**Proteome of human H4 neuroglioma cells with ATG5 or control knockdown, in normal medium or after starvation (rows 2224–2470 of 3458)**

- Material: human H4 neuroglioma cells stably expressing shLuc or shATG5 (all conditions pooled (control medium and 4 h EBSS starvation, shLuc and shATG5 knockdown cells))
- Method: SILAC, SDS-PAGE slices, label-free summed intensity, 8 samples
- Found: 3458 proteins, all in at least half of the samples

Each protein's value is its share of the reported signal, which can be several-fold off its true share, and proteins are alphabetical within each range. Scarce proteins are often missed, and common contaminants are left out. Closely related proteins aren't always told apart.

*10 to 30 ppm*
- ACAA1
- ACOT1/ACOT2
- ACY1
- ADISSP
- AGO2
- AKAP1
- ALDH1A3
- AP3S1
- ARMC1
- ATAD3B
- BCL2L13
- BIN1
- BRCC3
- BUD31
- C11orf54
- CAVIN3
- CD46
- CDC123
- CDK12
- CDK4
- CHLSN
- CHMP1B
- CIAO2B
- CLU
- CMAS
- CMSS1
- COA7
- COX7A2L
- CSRP2
- CUL4B
- EMC4
- EML2
- ENY2
- EVL
- EXOSC1
- FAM3C
- FDX1
- FUNDC2
- FXR2
- GCC2
- GIPC1
- GOLGA2
- GOLGB1
- GRWD1
- GTF2A2
- GTF2E1
- GTPBP4
- HAX1
- HBS1L
- HCCS
- HDDC2
- HEXB
- HLA-B
- HSPA14
- IFI35
- IFRD1
- IFT25
- INPPL1
- IRF2BP2
- IRGQ
- ISOC1
- KIF2A
- LAGE3
- LAS1L
- LCLAT1
- LNPEP
- LSM1
- LSM7
- LYZ
- MACROD1
- MAN2A1
- MAP1S
- MAPK14
- MARCHF5
- MARCKSL1
- MARK4
- MBLAC2
- MEMO1
- MRPL20
- MRPL28
- MRPL40
- MRPL47
- MRPL50
- MRPS14
- MRPS18B
- MTARC1
- MTCH1
- NAPRT
- NDUFA10
- NDUFA2
- NDUFAB1
- NDUFC2/NDUFC2-KCTD14
- NEMF
- NIFK
- NIPSNAP3A
- NLE1
- NMD3
- NR2C2AP
- NUCKS1
- NUFIP2
- OAT
- PAN3
- PCID2
- PDXP
- PELO
- PHAX
- PHF5A
- PHF6
- PITHD1
- PLGRKT
- PLP2
- PLXNB2
- PNO1
- PNPLA6
- PNPO
- POGLUT1
- POLD1
- POLR1A
- PPCS
- PPP1R10
- PPP6R3
- PREPL
- PRP4K
- PSMF1
- PTGES
- PTPN11
- PTPRJ
- PUM1
- RANBP3
- RGPD3/RGPD4
- RNGTT
- RNMT
- RPA2
- RPA3
- RPS6KA1
- RRAGD/RRAGC
- RTF2
- S100A13
- SAP30BP
- SCAMP1
- SELENBP1
- SEPTIN6
- SFXN3
- SKIC2
- SMARCA5/SMARCA1
- SPART
- SRPK1
- STRN
- STXBP1
- SURF1
- TAPBP
- TK1
- TLE3
- TMED1
- TMEM126A
- TMEM97
- TPD52L1
- TPMT
- TRAPPC5
- UBE2H
- UBE2Z
- UBFD1
- UBXN7
- USP24
- VAMP7
- VPS13C
- VPS52
- WAPL
- WDHD1
- YIF1A
- ZC3H18
- ZNF638

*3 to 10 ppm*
- ACP2
- ACTR10
- AHNAK2
- AKR1D1
- ALDH5A1
- ANAPC1
- ASRGL1
- C12orf57
- CCDC50
- CDC42BPB
- CDK5
- CEPT1
- COMMD9
- COX17
- CWC15
- DUSP12
- EEA1
- ELOVL1
- FTO
- GCLC
- GGH
- GIGYF2
- GMPPA
- GNA13
- GUK1
- GYS1
- HEATR3
- HECTD1
- IAH1
- LAMTOR4
- LARP4B
- LEO1
- LRPAP1
- MISP
- MON2
- MRPL24
- MRPL58
- NDUFA8
- NDUFS6
- NDUFV1
- NFIA
- NGDN
- NHLRC2
- NUP62
- ORMDL2/ORMDL1
- OSBPL9
- PCM1
- PIN4
- PLOD2
- PLPBP
- PPOX
- PPP1R8
- PRKCI
- PURB
- PXN
- PYCR3
- RBM3
- RBM33
- RELA
- ROR2
- SETD7
- SLC25A20
- SMARCA4
- STIM1
- STXBP2
- SYMPK
- THOC6
- THYN1
- TMSB4X
- TYMP
- UBE2R2
- UBR5
- UBXN4
- VPS45
- WASHC4